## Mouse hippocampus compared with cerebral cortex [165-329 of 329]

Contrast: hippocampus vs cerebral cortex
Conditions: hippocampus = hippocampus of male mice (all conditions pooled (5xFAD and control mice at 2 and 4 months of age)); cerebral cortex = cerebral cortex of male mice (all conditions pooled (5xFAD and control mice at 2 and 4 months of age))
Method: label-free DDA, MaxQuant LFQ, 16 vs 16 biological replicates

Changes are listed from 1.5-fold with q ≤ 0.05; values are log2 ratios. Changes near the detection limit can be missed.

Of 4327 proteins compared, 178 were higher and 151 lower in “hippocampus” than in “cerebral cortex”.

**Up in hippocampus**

| gene | accession | name | log2 fold change | replicates agreeing | q |
| --- | --- | --- | --- | --- | --- |
| Fundc1 | Q9DB70 | FUN14 domain-containing protein 1 | +0.8 | 12/12 | 0.0006 |
| Cracdl | E9Q3M9 | Capping protein inhibiting regulator of actin like | +0.8 | 16/16 | 9e-17 |
| Grin2a | P35436 | Glutamate receptor ionotropic, NMDA 2A | +0.8 | 16/16 | 1e-18 |
| Dclk2 | Q6PGN3 | Serine/threonine-protein kinase DCLK2 | +0.8 | 16/16 | 5e-14 |
| Smdt1 | Q9DB10 | Essential MCU regulator, mitochondrial | +0.8 | 13/13 | 0.004 |
| Ncdn | Q9Z0E0 | Neurochondrin | +0.8 | 16/16 | 9e-20 |
| Dock9 | Q8BIK4 | Dedicator of cytokinesis protein 9 | +0.8 | 16/16 | 2e-08 |
| Trim23 | Q8BGX0 | E3 ubiquitin-protein ligase TRIM23 | +0.8 | 8/8 | 0.0003 |
| Rpa2 | Q62193 | Replication protein A 32 kDa subunit | +0.8 | 8/8 | 0.006 |
| Ipo4 | Q8VI75 | Importin-4 | +0.8 | 16/16 | 4e-08 |
| Coq6 | Q8R1S0 | Ubiquinone biosynthesis monooxygenase COQ6, mitochondrial | +0.8 | 16/16 | 1e-06 |
| Ntrk3 | Q6VNS1 | NT-3 growth factor receptor | +0.8 | 16/16 | 0.002 |
| Plppr2 | Q8VCY8 | Phospholipid phosphatase-related protein type 2 | +0.8 | 16/16 | 3e-12 |
| Utrn | E9Q6R7 | Utrophin | +0.8 | 2/2 | 0.009 |
| Washc2 | Q6PGL7 | WASH complex subunit 2 | +0.8 | 15/16 | 6e-05 |
| Elmo2 | Q8BHL5 | Engulfment and cell motility protein 2 | +0.8 | 16/16 | 1e-13 |
| Gng7 | Q61016 | Guanine nucleotide-binding protein G(I)/G(S)/G(O) subunit gamma-7 | +0.8 | 16/16 | 8e-06 |
| Jph1 | Q9ET80 | Junctophilin-1 | +0.8 | 12/12 | 0.0003 |
| Ppfia2 | Q8BSS9 | Liprin-alpha-2 | +0.8 | 16/16 | 5e-16 |
| Capn1 | O35350 | Calpain-1 catalytic subunit | +0.8 | 16/16 | 1e-05 |
| Gabra2 | P26048 | Gamma-aminobutyric acid receptor subunit alpha-2 | +0.8 | 15/16 | 9e-05 |
| Nos1 | Q9Z0J4 | Nitric oxide synthase 1 | +0.7 | 16/16 | 3e-09 |
| Anxa11 | P97384 | Annexin A11 | +0.7 | 16/16 | 1e-11 |
| Ipo11 | Q8K2V6 | Importin-11 | +0.7 | 16/16 | 1e-05 |
| Mcu | Q3UMR5 | Calcium uniporter protein, mitochondrial | +0.7 | 16/16 | 1e-12 |
| Coq3 | Q8BMS4 | Ubiquinone biosynthesis O-methyltransferase, mitochondrial | +0.7 | 16/16 | 8e-07 |
| Nebl | Q9DC07 | LIM zinc-binding domain-containing Nebulette | +0.7 | 16/16 | 7e-17 |
| Gstm7 | Q80W21 | Glutathione S-transferase Mu 7 | +0.7 | 16/16 | 1e-07 |
| Faim | Q9WUD8 | Fas apoptotic inhibitory molecule 1 | +0.7 | 16/16 | 2e-09 |
| Gpc4 | P51655 | Glypican-4 | +0.7 | 16/16 | 1e-10 |
| Agfg2 | Q80WC7 | Arf-GAP domain and FG repeat-containing protein 2 | +0.7 | 16/16 | 4e-12 |
| Cpe | Q00493 | Carboxypeptidase E | +0.7 | 16/16 | 5e-16 |
| Syt3 | O35681 | Synaptotagmin-3 | +0.7 | 16/16 | 6e-13 |
| Itpk1 | Q8BYN3 | Inositol-tetrakisphosphate 1-kinase | +0.7 | 13/14 | 0.0006 |
| Arpc3 | Q9JM76 | Actin-related protein 2/3 complex subunit 3 | +0.7 | 16/16 | 2e-14 |
| Ogfod1 | Q3U0K8 | Prolyl 3-hydroxylase OGFOD1 | +0.7 | 6/7 | 0.003 |
| Cyb5r1 | Q9DB73 | NADH-cytochrome b5 reductase 1 | +0.7 | 16/16 | 4e-07 |
| Tcf4 | Q60722 | Transcription factor 4 | +0.7 | 14/14 | 0.002 |
| Nedd8 | P29595 | Ubiquitin-like protein NEDD8 | +0.7 | 16/16 | 2e-06 |
| Actr2 | P61161 | Actin-related protein 2 | +0.7 | 16/16 | 5e-16 |
| Mtatp6 | P00848 | ATP synthase F(0) complex subunit a | +0.7 | 10/11 | 0.003 |
| Kcnq2 | Q9Z351 | Potassium voltage-gated channel subfamily KQT member 2 | +0.7 | 16/16 | 6e-11 |
| Cacna1c | A0A087WQT9 | Voltage-dependent L-type calcium channel subunit alpha-1C | +0.7 | 16/16 | 2e-06 |
| Hacd2 | Q9D3B1 | Very-long-chain (3R)-3-hydroxyacyl-CoA dehydratase 2 | +0.7 | 14/14 | 4e-06 |
| Ca14 | Q9WVT6 | Carbonic anhydrase 14 | +0.7 | 11/11 | 6e-06 |
| Sos1 | Q62245 | Son of sevenless homolog 1 | +0.7 | 13/14 | 2e-05 |
| Scg2 | Q03517 | Secretogranin-2 | +0.7 | 16/16 | 6e-11 |
| Apoe | P08226 | Apolipoprotein E | +0.7 | 16/16 | 0.001 |
| Palmd | Q9JHU2 | Palmdelphin | +0.7 | 15/16 | 9e-09 |
| Tmsb4x | P20065 | Thymosin beta-4 | +0.7 | 15/16 | 4e-05 |
| Micu1 | Q8VCX5 | Calcium uptake protein 1, mitochondrial | +0.7 | 16/16 | 2e-13 |
| Sdcbp | O08992 | Syntenin-1 | +0.7 | 16/16 | 4e-08 |
| Tpmt | O55060 | Thiopurine S-methyltransferase | +0.7 | 14/14 | 8e-06 |
| Hmgn5 | Q9JL35 | High mobility group nucleosome-binding domain-containing protein 5 | +0.7 | 16/16 | 9e-09 |
| Prkag2 | Q91WG5 | 5'-AMP-activated protein kinase subunit gamma-2 | +0.7 | 16/16 | 9e-08 |
| Tnc | Q80YX1 | Tenascin | +0.7 | 15/16 | 3e-05 |
| Hddc2 | Q3SXD3 | 5'-deoxynucleotidase HDDC2 | +0.7 | 15/15 | 8e-07 |
| Grin1 | P35438 | Glutamate receptor ionotropic, NMDA 1 | +0.7 | 16/16 | 1e-17 |
| Cotl1 | Q9CQI6 | Coactosin-like protein | +0.7 | 16/16 | 4e-13 |
| Cpm | Q80V42 | Carboxypeptidase M | +0.7 | 16/16 | 0.0002 |
| Serpinb6 | Q60854 | Serpin B6 | +0.6 | 16/16 | 8e-10 |
| Rprd1a | Q8VDS4 | Regulation of nuclear pre-mRNA domain-containing protein 1A | +0.6 | 13/14 | 0.0002 |
| Grm7 | Q68ED2 | Metabotropic glutamate receptor 7 | +0.6 | 16/16 | 1e-14 |
| Arpc4 | P59999 | Actin-related protein 2/3 complex subunit 4 | +0.6 | 16/16 | 5e-14 |
| Ddn | Q80TS7 | Dendrin | +0.6 | 13/13 | 0.0007 |
| Pcdh19 | Q80TF3 | Protocadherin-19 | +0.6 | 15/16 | 3e-05 |
| Rps24 | P62849 | Small ribosomal subunit protein eS24 | +0.6 | 16/16 | 1e-11 |
| Fam210a | Q8BGY7 | Protein FAM210A | +0.6 | 14/15 | 2e-06 |
| Gfap | P03995 | Glial fibrillary acidic protein | +0.6 | 16/16 | 1e-05 |
| Mrps2 | Q924T2 | Small ribosomal subunit protein uS2m | +0.6 | 13/15 | 0.02 |
| Pck2 | Q8BH04 | Phosphoenolpyruvate carboxykinase [GTP], mitochondrial | +0.6 | 16/16 | 7e-12 |
| Ehd2 | Q8BH64 | EH domain-containing protein 2 | +0.6 | 5/7 | 0.02 |
| Slc6a7 | Q6PGE7 | Sodium-dependent proline transporter | +0.6 | 16/16 | 4e-07 |
| Micu3 | Q9CTY5 | Calcium uptake protein 3, mitochondrial | +0.6 | 16/16 | 4e-11 |
| Inpp5f | Q8CDA1 | Phosphatidylinositide phosphatase SAC2 | +0.6 | 16/16 | 2e-06 |
| Tmem109 | Q3UBX0 | Voltage-gated monoatomic cation channel TMEM109 | +0.6 | 7/7 | 0.04 |
| Ppp4r4 | Q8C0Y0 | Serine/threonine-protein phosphatase 4 regulatory subunit 4 | +0.6 | 12/15 | 0.004 |
| Clmn | Q8C5W0 | Calmin | +0.6 | 16/16 | 1e-09 |
| Sh3bgrl3 | Q91VW3 | SH3 domain-binding glutamic acid-rich-like protein 3 | +0.6 | 16/16 | 3e-08 |
| Vwa5a | Q99KC8 | von Willebrand factor A domain-containing protein 5A | +0.6 | 15/16 | 1e-06 |
| Itpka | Q8R071 | Inositol-trisphosphate 3-kinase A | +0.6 | 15/16 | 1e-08 |
| Lhpp | Q9D7I5 | Phospholysine phosphohistidine inorganic pyrophosphate phosphatase | +0.6 | 15/15 | 2e-07 |
| Ap3s1 | Q9DCR2 | AP-3 complex subunit sigma-1 | +0.6 | 16/16 | 1e-09 |
| Ptpre | P49446 | Receptor-type tyrosine-protein phosphatase epsilon | +0.6 | 16/16 | 1e-06 |
| Lypla2 | Q9WTL7 | Acyl-protein thioesterase 2 | +0.6 | 15/16 | 2e-09 |
| Ak4 | Q9WUR9 | Adenylate kinase 4, mitochondrial | +0.6 | 16/16 | 2e-13 |
| Crot | Q9DC50 | Peroxisomal carnitine O-octanoyltransferase | +0.6 | 9/10 | 0.002 |
| Pakap | O54931 | PALM2-AKAP2 fusion protein | +0.6 | 16/16 | 6e-12 |
| Atp5if1 | O35143 | ATPase inhibitor, mitochondrial | +0.6 | 16/16 | 4e-07 |
| Hint1 | P70349 | Adenosine 5'-monophosphoramidase HINT1 | +0.6 | 16/16 | 4e-07 |
| Rasgrp1 | Q9Z1S3 | RAS guanyl-releasing protein 1 | +0.6 | 16/16 | 1e-07 |
| Sphk2 | Q9JIA7 | Sphingosine kinase 2 | +0.6 | 11/12 | 0.002 |
| Grm5 | Q3UVX5 | Metabotropic glutamate receptor 5 | +0.6 | 16/16 | 4e-14 |
| Dgkb | Q6NS52 | Diacylglycerol kinase beta | +0.6 | 16/16 | 6e-11 |
| Plch2 | A2AP18 | 1-phosphatidylinositol 4,5-bisphosphate phosphodiesterase eta-2 | +0.6 | 16/16 | 9e-11 |

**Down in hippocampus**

| gene name | accession | protein name | log2 fold change | replicates agreeing | q |
| --- | --- | --- | --- | --- | --- |
| Tiam2 | Q6ZPF3 | Rho guanine nucleotide exchange factor TIAM2 | -0.8 | 8/8 | 1e-06 |
| Pcdh7 | E9Q2S0 | Protocadherin 7 | -0.8 | 16/16 | 1e-10 |
| Rasgrf2 | P70392 | Ras-specific guanine nucleotide-releasing factor 2 | -0.8 | 16/16 | 2e-13 |
| Dynlt3 | P56387 | Dynein light chain Tctex-type 3 | -0.8 | 14/14 | 4e-08 |
| Pak5 | Q8C015 | Serine/threonine-protein kinase PAK 5 | -0.8 | 16/16 | 6e-09 |
| Grik3 | B1AS29 | Glutamate receptor ionotropic, kainate 3 | -0.8 | 6/6 | 1e-05 |
| Pcp4 | P63054 | Calmodulin regulator protein PCP4 | -0.8 | 16/16 | 1e-09 |
| Camkk2 | Q8C078 | Calcium/calmodulin-dependent protein kinase kinase 2 | -0.7 | 16/16 | 2e-10 |
| Cdh13 | Q9WTR5 | Cadherin-13 | -0.7 | 16/16 | 5e-14 |
| Kazn | Q69ZS8 | Kazrin | -0.7 | 2/2 | 0.0002 |
| Macroh2a2 | Q8CCK0 | Core histone macro-H2A.2 | -0.7 | 16/16 | 6e-13 |
| Syn3 | Q8JZP2 | Synapsin-3 | -0.7 | 16/16 | 1e-13 |
| Nova2 | A0A1W2P872 | RNA-binding protein Nova-2 | -0.7 | 16/16 | 2e-13 |
| Pak1 | O88643 | Serine/threonine-protein kinase PAK 1 | -0.7 | 16/16 | 7e-17 |
| Adgrl3 | Q80TS3 | Adhesion G protein-coupled receptor L3 | -0.7 | 16/16 | 1e-13 |
| Asic1 | Q6NXK8 | Acid-sensing ion channel 1 | -0.7 | 2/2 | 0.0009 |
| Tmem132a | Q922P8 | Transmembrane protein 132A | -0.7 | 12/12 | 8e-08 |
| Gnb5 | P62881 | Guanine nucleotide-binding protein subunit beta-5 | -0.7 | 16/16 | 2e-14 |
| Prkacb | P68181 | cAMP-dependent protein kinase catalytic subunit beta | -0.7 | 16/16 | 3e-13 |
| Synpo | Q8CC35 | Synaptopodin | -0.7 | 16/16 | 8e-13 |
| Gng3 | P63216 | Guanine nucleotide-binding protein G(I)/G(S)/G(O) subunit gamma-3 | -0.7 | 16/16 | 9e-08 |
| Mark1 | Q8VHJ5 | Serine/threonine-protein kinase MARK1 | -0.7 | 16/16 | 2e-16 |
| Mpp2 | Q9WV34 | MAGUK p55 subfamily member 2 | -0.7 | 16/16 | 1e-15 |
| Lrrc73 | B2RWC4 | Leucine-rich repeat-containing protein 73 | -0.7 | 16/16 | 1e-10 |
| Arhgap26 | Q6ZQ82 | Rho GTPase-activating protein 26 | -0.7 | 16/16 | 1e-11 |
| Arhgap32 | Q811P8 | Rho GTPase-activating protein 32 | -0.7 | 16/16 | 2e-17 |
| Btbd8 | D3YUB6 | BTB/POZ domain-containing protein 8 | -0.7 | 16/16 | 3e-18 |
| Magi1 | Q6RHR9 | Membrane-associated guanylate kinase, WW and PDZ domain-containing protein 1 | -0.7 | 16/16 | 2e-10 |
| Gng13 | Q9JMF3 | Guanine nucleotide-binding protein G(I)/G(S)/G(O) subunit gamma-13 | -0.7 | 11/11 | 1e-05 |
| Shisa4 | Q8CA71 | Protein shisa-4 | -0.7 | 8/8 | 0.0008 |
| Raly | Q64012 | RNA-binding protein Raly | -0.7 | 16/16 | 2e-10 |
| Anp32e | P97822 | Acidic leucine-rich nuclear phosphoprotein 32 family member E | -0.7 | 9/9 | 0.0002 |
| Map3k5 | O35099 | Mitogen-activated protein kinase kinase kinase 5 | -0.7 | 14/14 | 3e-08 |
| Cmtm4 | Q8CJ61 | CKLF-like MARVEL transmembrane domain-containing protein 4 | -0.7 | 7/7 | 2e-05 |
| Pfdn4 | E9Q6U4 | Prefoldin subunit 4 | -0.7 | 14/15 | 3e-06 |
| Gnb4 | P29387 | Guanine nucleotide-binding protein subunit beta-4 | -0.7 | 16/16 | 5e-09 |
| Camk2g | Q923T9 | Calcium/calmodulin-dependent protein kinase type II subunit gamma | -0.7 | 16/16 | 3e-11 |
| Nenf | Q9CQ45 | Neudesin | -0.7 | 11/11 | 0.002 |
| Ctnnd1 | P30999 | Catenin delta-1 | -0.6 | 16/16 | 3e-09 |
| Aifm3 | Q3TY86 | Apoptosis-inducing factor 3 | -0.6 | 16/16 | 4e-06 |
| Tubb3 | Q9ERD7 | Tubulin beta-3 chain | -0.6 | 16/16 | 2e-16 |
| Fscn1 | Q61553 | Fascin | -0.6 | 16/16 | 9e-16 |
| Btbd17 | Q9DB72 | BTB/POZ domain-containing protein 17 | -0.6 | 16/16 | 2e-11 |
| Slc30a3 | P97441 | Probable proton-coupled zinc antiporter SLC30A3 | -0.6 | 16/16 | 2e-09 |
| Tmod1 | P49813 | Tropomodulin-1 | -0.6 | 16/16 | 1e-09 |
| Atpaf1 | Q811I0 | ATP synthase mitochondrial F1 complex assembly factor 1 | -0.6 | 16/16 | 2e-07 |
| Gnb1 | P62874 | Guanine nucleotide-binding protein G(I)/G(S)/G(T) subunit beta-1 | -0.6 | 16/16 | 5e-17 |
| Wbp2 | P97765 | WW domain-binding protein 2 | -0.6 | 16/16 | 1e-11 |
| Akap7 | Q7TN79 | A-kinase anchor protein 7 isoform gamma | -0.6 | 10/11 | 8e-05 |
| Prkaca | P05132 | cAMP-dependent protein kinase catalytic subunit alpha | -0.6 | 16/16 | 6e-11 |
| Lancl2 | Q9JJK2 | LanC-like protein 2 | -0.6 | 16/16 | 3e-17 |
| Mgst3 | Q9CPU4 | Glutathione S-transferase 3, mitochondrial | -0.6 | 16/16 | 1e-07 |
| Lmna | P48678 | Prelamin-A/C | -0.6 | 16/16 | 2e-15 |
| Gabra3 | P26049 | Gamma-aminobutyric acid receptor subunit alpha-3 | -0.6 | 12/12 | 1e-06 |
| Tmem121b | Q99MX7 | Transmembrane protein 121B | -0.6 | 16/16 | 5e-09 |
| Mboat7 | Q8CHK3 | Membrane-bound acylglycerophosphatidylinositol O-acyltransferase MBOAT7 | -0.6 | 16/16 | 5e-06 |
| Rpsa | P14206 | Small ribosomal subunit protein uS2 | -0.6 | 16/16 | 2e-11 |
| Stxbp1 | O08599 | Syntaxin-binding protein 1 | -0.6 | 16/16 | 4e-19 |
| Fabp3 | P11404 | Fatty acid-binding protein, heart | -0.6 | 16/16 | 4e-14 |
| Nyap2 | Q8BM65 | Neuronal tyrosine-phosphorylated phosphoinositide-3-kinase adapter 2 | -0.6 | 7/7 | 4e-06 |
| Rcn1 | Q05186 | Reticulocalbin-1 | -0.6 | 10/10 | 0.0005 |
| Lasp1 | Q61792 | LIM and SH3 domain protein 1 | -0.6 | 16/16 | 5e-13 |
| Pcbp3 | P57722 | Poly(rC)-binding protein 3 | -0.6 | 13/13 | 0.001 |
| Scn1a | A2APX8 | Sodium channel protein type 1 subunit alpha | -0.6 | 15/15 | 5e-07 |
| Grm3 | Q9QYS2 | Metabotropic glutamate receptor 3 | -0.6 | 16/16 | 4e-15 |
| Sgtb | Q8VD33 | Small glutamine-rich tetratricopeptide repeat-containing protein beta | -0.6 | 16/16 | 2e-11 |
| Snrpd3 | P62320 | Small nuclear ribonucleoprotein Sm D3 | -0.6 | 16/16 | 1e-08 |
| Gas7 | Q60780 | Growth arrest-specific protein 7 | -0.6 | 16/16 | 4e-15 |
| Pfdn5 | Q9WU28 | Prefoldin subunit 5 | -0.6 | 15/16 | 8e-05 |
| Ubxn7 | Q6P5G6 | UBX domain-containing protein 7 | -0.6 | 7/7 | 0.0006 |